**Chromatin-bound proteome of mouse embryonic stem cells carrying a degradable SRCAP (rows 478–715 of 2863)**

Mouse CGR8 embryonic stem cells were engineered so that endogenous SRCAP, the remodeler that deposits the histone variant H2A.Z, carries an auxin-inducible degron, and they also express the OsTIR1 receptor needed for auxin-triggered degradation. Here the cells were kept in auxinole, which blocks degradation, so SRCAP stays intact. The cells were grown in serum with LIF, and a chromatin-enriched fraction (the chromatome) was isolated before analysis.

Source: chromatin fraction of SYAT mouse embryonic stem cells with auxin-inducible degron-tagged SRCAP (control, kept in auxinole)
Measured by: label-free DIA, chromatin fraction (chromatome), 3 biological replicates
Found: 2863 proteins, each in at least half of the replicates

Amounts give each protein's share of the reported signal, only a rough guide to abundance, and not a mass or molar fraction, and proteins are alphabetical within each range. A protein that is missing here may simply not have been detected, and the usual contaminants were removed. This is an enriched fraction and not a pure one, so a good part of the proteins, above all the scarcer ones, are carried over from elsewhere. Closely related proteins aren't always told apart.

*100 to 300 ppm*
Baz1a – Bromodomain adjacent to zinc finger domain protein 1A [O88379]
Baz2a – Bromodomain adjacent to zinc finger domain protein 2A [Q91YE5]
Cbx1 – Chromobox protein homolog 1 [P83917]
Cbx5 – Chromobox protein homolog 5 [Q61686]
Cebpz – CCAAT/enhancer-binding protein zeta [P53569]
Cgn – Cingulin [P59242]
Ddx39b – Spliceosome RNA helicase Ddx39b [Q9Z1N5]
Ddx42 – ATP-dependent RNA helicase DDX42 [Q810A7]
Ehmt2 – Histone-lysine N-methyltransferase EHMT2 [Q9Z148]
Eif4b – Eukaryotic translation initiation factor 4B [Q8BGD9]
Gatad2b – Transcriptional repressor p66-beta [Q8VHR5]
Gcc1 – GRIP and coiled-coil domain-containing protein 1 [Q9D4H2]
Hdgfl2 – Hepatoma-derived growth factor-related protein 2 [Q3UMU9]
Ina – Alpha-internexin [P46660]
Kif20a – Kinesin-like protein KIF20A [P97329]
Kif4 – Chromosome-associated kinesin KIF4 [P33174]
Kpna3 – Importin subunit alpha-4 [O35344]
Lig3 – DNA ligase 3 [P97386]
Lmna – Prelamin-A/C [P48678]
Lsm14a – Protein LSM14 homolog A [Q8K2F8]
Mllt1 – Btk-PH-domain binding protein [Q9ERL0]
Ncbp3 – Nuclear cap-binding protein subunit 3 [Q8BZR9]
Nkrf – NF-kappa-B-repressing factor [Q8BY02]
Nol10 – Nucleolar protein 10 [Q5RJG1]
Npm3 – Nucleoplasmin-3 [Q9CPP0]
Nup205 – Nucleoporin 205 [A0A0J9YUD5]
Orc2 – Origin recognition complex subunit 2 [Q60862]
Ppp1ca – Serine/threonine-protein phosphatase PP1-alpha catalytic subunit [P62137]
Prdm2 – PR domain-containing 2, with ZNF domain [A2A7B5]
Rprd2 – Regulation of nuclear pre-mRNA domain-containing protein 2 [Q6NXI6]
Ruvbl1 – RuvB-like 1 [P60122]
Slx9 – Ribosome biogenesis protein SLX9 homolog [P58468]
Smc2 – Structural maintenance of chromosomes protein 2 [Q8CG48]
Tasor – Protein TASOR [Q69ZR9]
Utp15 – U3 small nucleolar RNA-associated protein 15 homolog [Q8C7V3]
Zfp646 – Zinc finger protein 646 [Q6NV66]

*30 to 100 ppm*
Abcf1 – ATP-binding cassette sub-family F member 1 [Q6P542]
Acsl4 – Long-chain-fatty-acid--CoA ligase 4 [Q9QUJ7]
Aebp2 – Zinc finger protein AEBP2 [Q9Z248]
Ahdc1 – Transcription factor Gibbin [Q6PAL7]
Api5 – Apoptosis inhibitor 5 [O35841]
Atad2 – ATPase family AAA domain-containing protein 2 [Q8CDM1]
Atad5 – ATPase family AAA domain-containing protein 5 [Q4QY64]
Atf7ip – Activating transcription factor 7-interacting protein 1 [Q7TT18]
Aurka – Aurora kinase A [P97477]
Aurkb – Aurora kinase B [O70126]
Baz2b – Bromodomain adjacent to zinc finger domain protein 2B [A2AUY4]
Bend3 – BEN domain-containing protein 3 [Q6PAL0]
Bod1l – Biorientation of chromosomes in cell division protein 1-like 1 [E9Q6J5]
Brd1 – Bromodomain-containing protein 1 [G5E8P1]
Btf3 – Transcription factor BTF3 [Q64152]
Bud13 – BUD13 homolog [Q8R149]
Cap1 – Adenylyl cyclase-associated protein 1 [P40124]
Cbx2 – Chromobox protein homolog 2 [P30658]
Ccar2 – Cell cycle and apoptosis regulator protein 2 [Q8VDP4]
Ccdc59 – Thyroid transcription factor 1-associated protein 26 [Q8R2N0]
Ccnk – Cyclin-K [O88874]
Ccnl2 – Cyclin-L2 [Q9JJA7]
Cd2bp2 – CD2 antigen cytoplasmic tail-binding protein 2 [Q9CWK3]
Cdc73 – Parafibromin [Q8JZM7]
Cdk1 – Cyclin-dependent kinase 1 [P11440]
Cdk13 – Cyclin-dependent kinase 13 [Q69ZA1]
Cdkn2aip – CDKN2A-interacting protein [Q8BI72]
Cenpf – Centromere protein F [E9Q3P4]
Chd1 – Chromodomain-helicase-DNA-binding protein 1 [P40201]
Chek1 – Serine/threonine-protein kinase Chk1 [O35280]
Chmp5 – Charged multivesicular body protein 5 [Q9D7S9]
Ckap2 – Cytoskeleton-associated protein 2 [Q3V1H1]
Cpsf2 – Cleavage and polyadenylation specificity factor subunit 2 [O35218]
Cpsf7 – Cleavage and polyadenylation specificity factor subunit 7 [Q8BTV2]
Creb1 – Cyclic AMP-responsive element-binding protein 1 [Q01147]
Crnkl1 – Crooked neck-like protein 1 [P63154]
Cstf2t – Cleavage stimulation factor subunit 2 tau variant [Q8C7E9]
Ctr9 – RNA polymerase-associated protein CTR9 homolog [Q62018]
Cwc15 – Spliceosome-associated protein CWC15 homolog [Q9JHS9]
Cwc22 – Pre-mRNA-splicing factor CWC22 homolog [Q8C5N3]
Ddx39a – ATP-dependent RNA helicase DDX39A [Q8VDW0]
Ddx50 – ATP-dependent RNA helicase DDX50 [Q99MJ9]
Ddx6 – Probable ATP-dependent RNA helicase DDX6 [P54823]
Dhx33 – ATP-dependent RNA helicase DHX33 [Q80VY9]
Dnajc9 – DnaJ homolog subfamily C member 9 [Q91WN1]
Dnmt3a – DNA (cytosine-5)-methyltransferase 3A [O88508]
Edc4 – Enhancer of mRNA-decapping protein 4 [Q3UJB9]
Eef1d – Elongation factor 1-delta [P57776]
Ehmt1 – Histone-lysine N-methyltransferase EHMT1 [Q5DW34]
Eif4a1 – Eukaryotic initiation factor 4A-I [P60843]
Eif4a3 – Eukaryotic initiation factor 4A-III [Q91VC3]
Eif4g1 – Eukaryotic translation initiation factor 4 gamma 1 [Q6NZJ6]
Eif5b – Eukaryotic translation initiation factor 5B [Q05D44]
Eif6 – Eukaryotic translation initiation factor 6 [O55135]
Ep300 – Histone acetyltransferase p300 [B2RWS6]
Erh – Enhancer of rudimentary homolog [P84089]
Esco2 – N-acetyltransferase ESCO2 [Q8CIB9]
Ezh2 – Histone-lysine N-methyltransferase EZH2 [Q61188]
Fubp1 – Far upstream element-binding protein 1 [Q91WJ8]
Gar1 – H/ACA ribonucleoprotein complex subunit 1 [Q9CY66]
Gcn1 – Stalled ribosome sensor GCN1 [E9PVA8]
Gm49416 – Predicted gene, 49416 [A0A087WRC2]
Gnl3l – Guanine nucleotide-binding protein-like 3-like protein [Q6PGG6]
Gpatch1 – G patch domain-containing protein 1 [Q9DBM1]
Gtf3c2 – General transcription factor 3C polypeptide 2 [Q8BL74]
H2ax – Histone H2AX [P27661]
Hnrnpr – Heterogeneous nuclear ribonucleoprotein R [Q8VHM5]
Hsp90aa1 – Heat shock protein HSP 90-alpha [P07901]
Imp3 – U3 small nucleolar ribonucleoprotein protein IMP3 [Q921Y2]
Irf2bpl – Probable E3 ubiquitin-protein ligase IRF2BPL [Q8K3X4]
Jmjd1c – Probable JmjC domain-containing histone demethylation protein 2C [Q69ZK6]
Kars1 – Lysine--tRNA ligase [Q99MN1]
Kdm2a – Lysine-specific demethylase 2A [P59997]
Kdm5b – Lysine-specific demethylase 5B [Q80Y84]
Kif18a – Kinesin-like protein KIF18A [Q91WD7]
Kif22 – Kinesin-like protein KIF22 [Q3V300]
Kif23 – Kinesin-like protein KIF23 [E9Q5G3]
Kif2c – Kinesin-like protein KIF2C [Q922S8]
Kmt2a – Histone-lysine N-methyltransferase 2A [P55200]
Kpnb1 – Importin subunit beta-1 [P70168]
Krt18 – Keratin, type I cytoskeletal 18 [P05784]
Krt8 – Keratin, type II cytoskeletal 8 [P11679]
Larp1 – La-related protein 1 [Q6ZQ58]
Lcor – Ligand-dependent corepressor [A0A571BE94]
Leo1 – RNA polymerase-associated protein LEO1 [Q5XJE5]
Lrrc59 – Leucine-rich repeat-containing protein 59 [Q922Q8]
Lsm4 – U6 snRNA-associated Sm-like protein LSm4 [Q9QXA5]
Luc7l3 – Luc7-like protein 3 [Q5SUF2]
Magoh/Magohb – Protein mago nashi homolog [P61327]
Mcm3ap – Germinal-center associated nuclear protein [Q9WUU9]
Mcm5 – DNA replication licensing factor MCM5 [P49718]
Mdn1 – Midasin [A2ANY6]
Mecp2 – Methyl-CpG-binding protein 2 [Q9Z2D6]
Mfap1a/Mfap1b – Microfibrillar-associated protein 1A [C0HKD8]
Morc2a – ATPase MORC2A [Q69ZX6]
Mta1 – Metastasis-associated protein MTA1 [Q8K4B0]
Mtf2 – Metal-response element-binding transcription factor 2 [Q02395]
Ncapd3 – Condensin-2 complex subunit D3 [Q6ZQK0]
Ncoa4 – Nuclear receptor coactivator 4 [Q5U4H9]
Nfrkb – Nuclear factor related to kappa-B-binding protein [Q6PIJ4]
Ngdn – Neuroguidin [Q9DB96]
Nipbl – Nipped-B-like protein [Q6KCD5]
Nle1 – Notchless protein homolog 1 [Q8VEJ4]
Noc3l – Nucleolar complex protein 3 homolog [Q8VI84]
Nol11 – Nucleolar protein 11 [Q8BJW5]
Nop10 – H/ACA ribonucleoprotein complex subunit 3 [Q9CQS2]
Nsmce2 – E3 SUMO-protein ligase NSE2 [Q91VT1]
Nudt21 – Cleavage and polyadenylation specificity factor subunit 5 [Q9CQF3]
Nup107 – Nuclear pore complex protein Nup107 [Q8BH74]
Nup188 – Nucleoporin NUP188 [Q6ZQH8]
Nup54 – Nuclear pore complex protein Nup54 [Q8BTS4]
Ogt – UDP-N-acetylglucosamine--peptide N-acetylglucosaminyltransferase 110 kDa subunit [Q8CGY8]
Pak1ip1 – p21-activated protein kinase-interacting protein 1 [Q9DCE5]
Paxbp1 – PAX3- and PAX7-binding protein 1 [P58501]
Pcf11 – Pre-mRNA cleavage complex 2 protein Pcf11 [G3X9Z4]
Pcm1 – Pericentriolar material 1 protein [Q9R0L6]
Pds5a – Sister chromatid cohesion protein PDS5 homolog A [Q6A026]
Phf23 – PHD finger protein 23 [Q8BSN5]
Phf5a – PHD finger-like domain-containing protein 5A [P83870]
Plekha7 – Pleckstrin homology domain-containing family A member 7 [Q3UIL6]
Pnisr – Arginine/serine-rich protein PNISR [A2AJT4]
Pogz – Pogo transposable element with ZNF domain [Q8BZH4]
Polr1d – DNA-directed RNA polymerases I and III subunit RPAC2 [Q9D1M1]
Polr1g – DNA-directed RNA polymerase I subunit RPA34 [Q76KJ5]
Ppia – Peptidyl-prolyl cis-trans isomerase A [P17742]
Prpf4 – U4/U6 small nuclear ribonucleoprotein Prp4 [Q9DAW6]
Pspc1 – Paraspeckle component 1 [Q8R326]
Qser1 – Glutamine and serine-rich protein 1 [A0A338P6K9]
Rad50 – DNA repair protein RAD50 [P70388]
Ran – GTP-binding nuclear protein Ran [P62827]
Rbbp5 – Retinoblastoma-binding protein 5 [Q8BX09]
Rbm5 – RNA-binding protein 5 [Q91YE7]
Rcl1 – RNA 3'-terminal phosphate cyclase-like protein [Q9JJT0]
Riox1 – Ribosomal oxygenase 1 [Q9JJF3]
Rnf20 – E3 ubiquitin-protein ligase BRE1A [Q5DTM8]
Rnf40 – E3 ubiquitin-protein ligase BRE1B [Q3U319]
Rpl28 – Large ribosomal subunit protein eL28 [P41105]
Rpl30 – Large ribosomal subunit protein eL30 [P62889]
Rpl9 – Large ribosomal subunit protein uL6 [P51410]
Rprd1b – Regulation of nuclear pre-mRNA domain-containing protein 1B [Q9CSU0]
Rps15 – Small ribosomal subunit protein uS19 [P62843]
Rps20 – Small ribosomal subunit protein uS10 [P60867]
Rps27 – Small ribosomal subunit protein eS27 [Q6ZWU9]
Rps5 – Small ribosomal subunit protein uS7 [P97461]
Rrbp1 – Ribosome-binding protein 1 [Q99PL5]
Rsrc2 – Arginine/serine-rich coiled-coil protein 2 [A2RTL5]
Ruvbl2 – RuvB-like 2 [Q9WTM5]
Setd2 – Histone-lysine N-methyltransferase SETD2 [E9Q5F9]
Setx – Probable helicase senataxin [A2AKX3]
Sf3a2 – Splicing factor 3A subunit 2 [Q62203]
Sgo2a – Shugoshin 2A [Q7TSY8]
Sin3a – Paired amphipathic helix protein Sin3a [Q60520]
Slc25a5 – ADP/ATP translocase 2 [P51881]
Smarcb1 – SWI/SNF-related matrix-associated actin-dependent regulator of chromatin subfamily B member 1 [Q9Z0H3]
Smc4 – Structural maintenance of chromosomes protein 4 [Q8CG47]
Smc5 – Structural maintenance of chromosomes protein 5 [Q8CG46]
Snd1 – Staphylococcal nuclease domain-containing protein 1 [Q78PY7]
Snrpc – U1 small nuclear ribonucleoprotein C [Q62241]
Srsf11 – Serine and arginine-rich-splicing factor 11 [E9Q6E5]
Srsf9 – Serine/arginine-rich splicing factor 9 [Q9D0B0]
Ssrp1 – FACT complex subunit SSRP1 [Q08943]
Supt5h – Transcription elongation factor SPT5 [O55201]
Suv39h2 – Histone-lysine N-methyltransferase SUV39H2 [Q9EQQ0]
Suz12 – Polycomb protein Suz12 [Q80U70]
Sympk – Symplekin [Q80X82]
Taf1c – TATA box-binding protein-associated factor RNA polymerase I subunit C [Q6PDZ2]
Tfam – Transcription factor A, mitochondrial [P40630]
Tfip11 – Tuftelin-interacting protein 11 [Q9ERA6]
Tjp1 – Tight junction protein 1 [P39447]
Tjp2 – Tight junction protein 2 [Q9Z0U1]
Top2b – DNA topoisomerase 2-beta [Q64511]
Tox4 – TOX high mobility group box family member 4 [Q8BU11]
Tuba1c – Tubulin alpha-1C chain [P68373]
Ube2v2 – Ubiquitin-conjugating enzyme E2 variant 2 [Q9D2M8]
Urb1 – Nucleolar pre-ribosomal-associated protein 1 [Q571H0]
Usp48 – Ubiquitin carboxyl-terminal hydrolase 48 [Q3V0C5]
Utp4 – U3 small nucleolar RNA-associated protein 4 homolog [Q8R2N2]
Utp6 – U3 small nucleolar RNA-associated protein 6 homolog [Q8VCY6]
Vapa – Vesicle-associated membrane protein-associated protein A [Q9WV55]
Vps72 – Vacuolar protein sorting-associated protein 72 homolog [Q62481]
Wac – WW domain-containing adapter protein with coiled-coil [Q924H7]
Wdhd1 – WD repeat and HMG-box DNA-binding protein 1 [P59328]
Wdr74 – WD repeat-containing protein 74 [Q8VCG3]
Wtap – Pre-mRNA-splicing regulator WTAP [Q9ER69]
Xrcc1 – DNA repair protein XRCC1 [Q60596]
Yy1 – Transcriptional repressor protein YY1 [Q00899]
Zc3h14 – Zinc finger CCCH domain-containing protein 14 [Q8BJ05]
Zc3h4 – Zinc finger CCCH domain-containing protein 4 [Q6ZPZ3]
Zc3h8 – Zinc finger CCCH domain-containing protein 8 [Q9JJ48]
Zcchc10 – Zinc finger CCHC domain-containing protein 10 [Q9CX48]
Zdbf2 – DBF4-type zinc finger-containing protein 2 homolog [Q5SS00]
Zfp292 – Zinc finger protein 292 [Q9Z2U2]
Zfp532 – Zinc finger protein 532 [S4R2I9]
Zic2 – Zinc finger protein ZIC 2 [Q62520]
Zmym2 – Zinc finger MYM-type protein 2 [Q9CU65]
Zmynd8 – Zinc finger, MYND-type-containing 8 [Q3U1M7]
Znf280c – Zinc finger protein 280C [Q6P3Y5]
Znf281 – Zinc finger protein 281 [Q99LI5]
Znf296 – Zinc finger protein 296 [E9Q6W4]
Znf318 – Zinc finger protein 318 [Q99PP2]
Znf706 – Zinc finger protein 706 [Q9D115]
Znhit2 – Zinc finger HIT domain-containing protein 2 [Q9QY66]